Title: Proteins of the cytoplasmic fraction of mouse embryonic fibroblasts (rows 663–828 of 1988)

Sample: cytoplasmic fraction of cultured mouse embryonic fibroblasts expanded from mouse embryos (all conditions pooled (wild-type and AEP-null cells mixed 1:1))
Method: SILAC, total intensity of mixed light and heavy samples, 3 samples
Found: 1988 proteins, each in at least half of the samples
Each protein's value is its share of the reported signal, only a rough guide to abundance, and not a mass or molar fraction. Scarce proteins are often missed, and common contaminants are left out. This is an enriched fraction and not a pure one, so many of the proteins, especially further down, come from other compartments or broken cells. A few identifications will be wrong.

Nedd4l (E3 ubiquitin-protein ligase NEDD4-like): 98 ppm, annotated in: cytoplasm and Golgi; Vwa5a (von Willebrand factor A domain-containing protein 5A): 98 ppm; Myg1 (MYG1 exonuclease): 97 ppm, annotated in: nucleus and nucleoplasm; Psme4 (Proteasome activator complex subunit 4): 97 ppm, annotated in: cytoplasm and cytosol; Map2k2 (Dual specificity mitogen-activated protein kinase kinase 2): 97 ppm, annotated in: cytoplasm and membrane; Rpl27 (Large ribosomal subunit protein eL27): 97 ppm, annotated in: cytoplasm and cytosol; Ganab (Neutral alpha-glucosidase AB): 97 ppm, annotated in: endoplasmic reticulum and Golgi; Rps27l (Small ribosomal subunit protein eS27-like): 97 ppm; Lypla1 (Acyl-protein thioesterase 1): 97 ppm, annotated in: cytoplasm and cell membrane; Tes (Testin): 96 ppm, annotated in: cytoplasm and cell junction; Cpped1 (Serine/threonine-protein phosphatase CPPED1): 96 ppm, annotated in: cytoplasm; Gale (UDP-glucose 4-epimerase): 96 ppm; Casp8 (Caspase-8): 96 ppm, annotated in: cytoplasm and nucleus; Papss1 (Bifunctional 3'-phosphoadenosine 5'-phosphosulfate synthase 1): 95 ppm; Tnks1bp1 (182 kDa tankyrase-1-binding protein): 94 ppm, annotated in: nucleus and cytoplasm; Napa (Alpha-soluble NSF attachment protein): 94 ppm, annotated in: cell membrane; Ppic (Peptidyl-prolyl cis-trans isomerase C): 94 ppm, annotated in: cytoplasm.
Ppib (Peptidyl-prolyl cis-trans isomerase B): 94 ppm, annotated in: endoplasmic reticulum and melanosome; Lrrfip1 (Leucine-rich repeat flightless-interacting protein 1): 94 ppm, annotated in: nucleus and cytoplasm; Rrm2 (Ribonucleoside-diphosphate reductase subunit M2): 93 ppm, annotated in: cytoplasm and nucleus; Birc6 (Dual E2 ubiquitin-conjugating enzyme/E3 ubiquitin-protein ligase BIRC6): 93 ppm, annotated in: Golgi and endosome; Ppp3ca (Protein phosphatase 3 catalytic subunit alpha): 93 ppm, annotated in: cytoplasm and cell membrane; Thbs1 (Thrombospondin-1): 92 ppm, annotated in: secreted and cell surface; Rpl24 (Large ribosomal subunit protein eL24): 91 ppm, annotated in: cytoplasm; Rpl18 (Large ribosomal subunit protein eL18): 91 ppm, annotated in: cytoplasm and cytosol; Mpp2 (MAGUK p55 subfamily member 2): 90 ppm, annotated in: cell projection and dendrite; Eif1ax (Eukaryotic translation initiation factor 1A, X-chromosomal): 90 ppm, annotated in: cytoplasm; Ptpn11 (Tyrosine-protein phosphatase non-receptor type 11): 90 ppm, annotated in: cytoplasm; Pfn2 (Profilin-2): 90 ppm, annotated in: cytoplasm and cytoskeleton; Pdap1 (28 kDa heat- and acid-stable phosphoprotein): 89 ppm; Rab11b (Ras-related protein Rab-11B): 89 ppm, annotated in: recycling endosome membrane and cytoplasmic vesicle; Septin2 (Septin-2): 89 ppm, annotated in: cytoplasm and cytoskeleton; Pmm2 (Phosphomannomutase 2): 88 ppm, annotated in: cytoplasm; Uba5 (Ubiquitin-like modifier-activating enzyme 5): 88 ppm, annotated in: cytoplasm and nucleus.
Cops7a (COP9 signalosome complex subunit 7a): 87 ppm, annotated in: cytoplasm and nucleus; Prkaca (cAMP-dependent protein kinase catalytic subunit alpha): 87 ppm, annotated in: cytoplasm and cell membrane; Hyou1 (Hypoxia up-regulated protein 1): 86 ppm, annotated in: endoplasmic reticulum; Rpl38 (Large ribosomal subunit protein eL38): 86 ppm, annotated in: cytoplasm; Sec23ip (SEC23-interacting protein): 86 ppm, annotated in: cytoplasmic vesicle and copii-coated vesicle membrane; Nif3l1 (NIF3-like protein 1): 86 ppm, annotated in: cytoplasm and nucleus; Gnpnat1 (Glucosamine 6-phosphate N-acetyltransferase): 85 ppm, annotated in: Golgi and endosome membrane; Q91V76 (Ester hydrolase C11orf54 homolog): 85 ppm, annotated in: nucleus and cytoplasm; Tiprl (TIP41-like protein): 84 ppm, annotated in: cytoplasm; Atp6v1h (V-type proton ATPase subunit H): 84 ppm, annotated in: cytoplasmic vesicle and clathrin-coated vesicle membrane; Xpot (Exportin-T): 83 ppm, annotated in: nucleus and cytoplasm; Psme2 (Proteasome activator complex subunit 2): 83 ppm; Ube2o ((E3-independent) E2 ubiquitin-conjugating enzyme UBE2O): 83 ppm, annotated in: cytoplasm and nucleus; Snx5 (Sorting nexin-5): 83 ppm, annotated in: endosome and early endosome; Rheb (GTP-binding protein Rheb): 82 ppm, annotated in: endomembrane system and lysosome; Drg2 (Developmentally-regulated GTP-binding protein 2): 82 ppm, annotated in: nucleus and cytoplasm; Rpl19 (Large ribosomal subunit protein eL19): 82 ppm, annotated in: cytoplasm.
Rps24 (Small ribosomal subunit protein eS24): 82 ppm, annotated in: cytoplasm and nucleus; Eif3g (Eukaryotic translation initiation factor 3 subunit G): 82 ppm, annotated in: cytoplasm and nucleus; Dnajb4 (DnaJ homolog subfamily B member 4): 81 ppm, annotated in: cytoplasm and cell membrane; Gclm (Glutamate--cysteine ligase regulatory subunit): 81 ppm; Gys1 (Glycogen [starch] synthase, muscle): 81 ppm; Txn (Thioredoxin): 81 ppm, annotated in: nucleus and cytoplasm; Cops2 (COP9 signalosome complex subunit 2): 81 ppm, annotated in: cytoplasm and nucleus; Ddx39a (ATP-dependent RNA helicase DDX39A): 80 ppm, annotated in: nucleus and cytoplasm; Oxsr1 (Serine/threonine-protein kinase OSR1): 80 ppm, annotated in: cytoplasm; Gmpr2 (GMP reductase 2): 80 ppm; Mri1 (Methylthioribose-1-phosphate isomerase): 80 ppm, annotated in: cytoplasm and nucleus; Gnpda1 (Glucosamine-6-phosphate deaminase 1): 79 ppm, annotated in: cytoplasm; Aimp1 (Aminoacyl tRNA synthase complex-interacting multifunctional protein 1): 78 ppm, annotated in: nucleus and cytoplasm; Farsb (Phenylalanine--tRNA ligase beta subunit): 78 ppm, annotated in: cytoplasm; Flii (Protein flightless-1 homolog): 78 ppm, annotated in: nucleus and cytoplasm; Rpl21 (Large ribosomal subunit protein eL21): 78 ppm, annotated in: cytoplasm and cytosol; Hnrnpa1 (Heterogeneous nuclear ribonucleoprotein A1): 78 ppm, annotated in: nucleus and cytoplasm.
Tpd52 (Tumor protein D52): 78 ppm; Rpl13a (Large ribosomal subunit protein uL13): 78 ppm, annotated in: cytoplasm; Snx6 (Sorting nexin-6): 78 ppm, annotated in: early endosome membrane and cytoplasmic vesicle; Prepl (Prolyl endopeptidase-like): 77 ppm, annotated in: cytoplasm and cytosol; Snx12 (Sorting nexin-12): 77 ppm, annotated in: membrane; Rab7a (Ras-related protein Rab-7a): 77 ppm, annotated in: cytoplasmic vesicle and phagosome membrane; Brox (BRO1 domain-containing protein BROX): 76 ppm, annotated in: nucleus; Setd3 (Actin-histidine N-methyltransferase): 76 ppm, annotated in: cytoplasm and nucleus; Casp3 (Caspase-3): 76 ppm, annotated in: cytoplasm; Ilk (Scaffold protein ILK): 76 ppm, annotated in: cell junction and focal adhesion; Hdgf (Hepatoma-derived growth factor): 75 ppm, annotated in: nucleus and cytoplasm; Adrm1 (Proteasomal ubiquitin receptor ADRM1): 75 ppm, annotated in: cytoplasm and nucleus; Rpl27a (Large ribosomal subunit protein uL15): 75 ppm, annotated in: cytoplasm; Cops8 (COP9 signalosome complex subunit 8): 75 ppm, annotated in: cytoplasm and nucleus; Fkbp3 (Peptidyl-prolyl cis-trans isomerase FKBP3): 74 ppm, annotated in: nucleus; Dctn2 (Dynactin subunit 2): 74 ppm, annotated in: cytoplasm and cytoskeleton; Gnb1 (Guanine nucleotide-binding protein G(I)/G(S)/G(T) subunit beta-1): 74 ppm.
H3c1/H3-5/H3c2/… (Histone H3.1): 74 ppm, annotated in: nucleus and chromosome; Txndc17 (Thioredoxin domain-containing protein 17): 74 ppm, annotated in: cytoplasm; Wdr77 (Methylosome protein WDR77): 74 ppm, annotated in: nucleus and cytoplasm; Dusp3 (Dual specificity protein phosphatase 3): 73 ppm, annotated in: nucleus and cytoplasm; Tpd52l2 (Tumor protein D54): 73 ppm; Rpl17 (Large ribosomal subunit protein uL22): 73 ppm, annotated in: cytoplasm; Mical1 ([F-actin]-monooxygenase MICAL1): 73 ppm, annotated in: cytoplasm and cytoskeleton; Hnrnpab (Heterogeneous nuclear ribonucleoprotein A/B): 73 ppm, annotated in: nucleus and cytoplasm; Septin11 (Septin-11): 72 ppm, annotated in: cytoplasm and cytoskeleton; Fkbp9 (Peptidyl-prolyl cis-trans isomerase FKBP9): 72 ppm, annotated in: endoplasmic reticulum; Trim16 (Tripartite motif-containing protein 16): 72 ppm, annotated in: cytoplasm; Nt5c (5'(3')-deoxyribonucleotidase, cytosolic type): 72 ppm, annotated in: cytoplasm; Dhfr (Dihydrofolate reductase): 72 ppm, annotated in: mitochondrion and cytoplasm; Bzw1 (eIF5-mimic protein 2): 70 ppm; Ddx19a (ATP-dependent RNA helicase DDX19A): 70 ppm, annotated in: cytoplasm and nucleus; Eif3k (Eukaryotic translation initiation factor 3 subunit K): 70 ppm, annotated in: nucleus and cytoplasm; Cast (Calpastatin): 70 ppm.
Mtpn (Myotrophin): 70 ppm, annotated in: cytoplasm and nucleus; Fnta (Protein farnesyltransferase/geranylgeranyltransferase type-1 subunit alpha): 70 ppm; Tsnax (Translin-associated protein X): 69 ppm, annotated in: cytoplasm and perinuclear region; Dbnl (Drebrin-like protein): 68 ppm, annotated in: cytoplasm and cytoskeleton; Tnpo2 (Transportin-2): 68 ppm, annotated in: cytoplasm and nucleus; Mthfd1 (C-1-tetrahydrofolate synthase, cytoplasmic): 68 ppm, annotated in: cytoplasm; Ddx6 (Probable ATP-dependent RNA helicase DDX6): 68 ppm, annotated in: cytoplasm and p-body; Zpr1 (Zinc finger protein ZPR1): 68 ppm, annotated in: nucleus and cytoplasm; Pgp (Glycerol-3-phosphate phosphatase): 68 ppm; Gnai2 (Guanine nucleotide-binding protein G(i) subunit alpha-2): 67 ppm, annotated in: cytoplasm and cytoskeleton; Uchl5 (Ubiquitin carboxyl-terminal hydrolase isozyme L5): 67 ppm, annotated in: cytoplasm and nucleus; Vta1 (Vacuolar protein sorting-associated protein VTA1 homolog): 67 ppm, annotated in: cytoplasm and endosome membrane; Ppm1f (Protein phosphatase 1F): 67 ppm; Rbm3 (RNA-binding protein 3): 66 ppm, annotated in: nucleus and cytoplasm; Cul3 (Cullin-3): 66 ppm, annotated in: nucleus and Golgi; Arl2 (ADP-ribosylation factor-like protein 2): 66 ppm, annotated in: mitochondrion and cytoplasm; Btf3l4 (Transcription factor BTF3 homolog 4): 65 ppm.
Trnt1 (CCA tRNA nucleotidyltransferase 1, mitochondrial): 65 ppm, annotated in: mitochondrion and cytoplasm; Ppp1cb (Serine/threonine-protein phosphatase PP1-beta catalytic subunit): 65 ppm, annotated in: cytoplasm and nucleus; Map3k20 (Mitogen-activated protein kinase kinase kinase 20): 65 ppm, annotated in: cytoplasm and nucleus; Abracl (Costars family protein ABRACL): 65 ppm; Rplp2 (Large ribosomal subunit protein P2): 65 ppm; Fau (Ubiquitin-like FUBI-ribosomal protein eS30 fusion protein): 65 ppm, annotated in: nucleus and cytoplasm; Prkar2b (cAMP-dependent protein kinase type II-beta regulatory subunit): 64 ppm, annotated in: cytoplasm and cell membrane; Ncapg (Non-SMC condensin I complex, subunit G): 64 ppm; Qdpr (Dihydropteridine reductase): 63 ppm; Pin1 (Peptidyl-prolyl cis-trans isomerase NIMA-interacting 1): 62 ppm, annotated in: nucleus and cytoplasm; Kpna6 (Importin subunit alpha-7): 62 ppm, annotated in: cytoplasm; Mylk (Myosin light chain kinase, smooth muscle): 62 ppm, annotated in: cytoplasm and cell projection; Hnrnpa2b1 (Heterogeneous nuclear ribonucleoproteins A2/B1): 62 ppm, annotated in: nucleus and nucleoplasm; Rhoa (Transforming protein RhoA): 62 ppm, annotated in: cell membrane and cytoplasm; Cul1 (Cullin-1): 61 ppm; Vps29 (Vacuolar protein sorting-associated protein 29): 61 ppm, annotated in: cytoplasm and membrane; Lactb2 (Endoribonuclease LACTB2): 61 ppm, annotated in: mitochondrion.
Grb2 (Growth factor receptor-bound protein 2): 61 ppm, annotated in: nucleus and cytoplasm; Atp6v1e1 (V-type proton ATPase subunit E 1): 61 ppm, annotated in: apical cell membrane and cytoplasmic vesicle; Uggt1 (UDP-glucose:glycoprotein glucosyltransferase 1): 61 ppm, annotated in: endoplasmic reticulum; Yap1 (Transcriptional coactivator YAP1): 61 ppm, annotated in: cytoplasm and nucleus; Lyz1/Lyz2 (Lysozyme C-1): 60 ppm, annotated in: secreted; Dnaja1 (DnaJ homolog subfamily A member 1): 60 ppm, annotated in: membrane and cytoplasm; Rbbp4 (Histone-binding protein RBBP4): 60 ppm, annotated in: nucleus and chromosome; Cops5 (COP9 signalosome complex subunit 5): 60 ppm, annotated in: cytoplasm and cytosol; Cdk1 (Cyclin-dependent kinase 1): 60 ppm, annotated in: nucleus and cytoplasm; Osbp (Oxysterol-binding protein 1): 60 ppm, annotated in: cytoplasm and cytosol; Stat3 (Signal transducer and activator of transcription 3): 60 ppm, annotated in: cytoplasm and nucleus; Gnpda2 (Glucosamine-6-phosphate deaminase 2): 60 ppm, annotated in: cytoplasm; Copz1 (Coatomer subunit zeta-1): 60 ppm, annotated in: cytoplasm and Golgi; Eif3j2/Eif3j1 (Eukaryotic translation initiation factor 3 subunit J-B): 59 ppm, annotated in: cytoplasm; Nqo2 (Ribosyldihydronicotinamide dehydrogenase [quinone]): 59 ppm, annotated in: cytoplasm; Bin1 (Myc box-dependent-interacting protein 1): 59 ppm, annotated in: nucleus and cytoplasm; Gcn1 (Stalled ribosome sensor GCN1): 59 ppm, annotated in: cytoplasm.
Pacsin2 (Protein kinase C and casein kinase substrate in neurons protein 2): 58 ppm, annotated in: cytoplasm and cytoskeleton; Alad (Delta-aminolevulinic acid dehydratase): 58 ppm, annotated in: cytoplasm and cytosol; Ezr (Ezrin): 58 ppm, annotated in: apical cell membrane and cell projection; Rab5c (Ras-related protein Rab-5C): 58 ppm, annotated in: cell membrane and early endosome membrane; Tubb2a (Tubulin beta-2A chain): 58 ppm, annotated in: cytoplasm and cytoskeleton; Septin7 (Septin-7): 58 ppm, annotated in: cytoplasm and chromosome; Cul5 (Cullin-5): 57 ppm, annotated in: nucleus; Enoph1 (Enolase-phosphatase E1): 57 ppm, annotated in: cytoplasm and nucleus; Rtcb (RNA-splicing ligase RtcB homolog): 57 ppm, annotated in: nucleus and cytoplasm; Cspg4 (Chondroitin sulfate proteoglycan 4): 57 ppm, annotated in: cell membrane and apical cell membrane; Tgfb1i1 (Transforming growth factor beta-1-induced transcript 1 protein): 56 ppm, annotated in: cell junction and focal adhesion; Vbp1 (Prefoldin subunit 3): 56 ppm, annotated in: cytoplasm and nucleus; Farsa (Phenylalanine--tRNA ligase alpha subunit): 56 ppm, found in 2 of 3, annotated in: cytoplasm.